# BG642163, isoform A (BG642163) in Drosophila melanogaster

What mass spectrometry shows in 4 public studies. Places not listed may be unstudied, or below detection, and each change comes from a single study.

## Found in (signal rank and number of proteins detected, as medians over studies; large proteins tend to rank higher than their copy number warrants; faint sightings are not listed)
• male accessory gland; no. 77 of 1500 (1 study)
• female reproductive tract; no. 140 of 1700 (1 study)
• whole body; no. 990 of 4300 (2 studies, 490 to 1500)
• testis; no. 3200 of 5700 (1 study)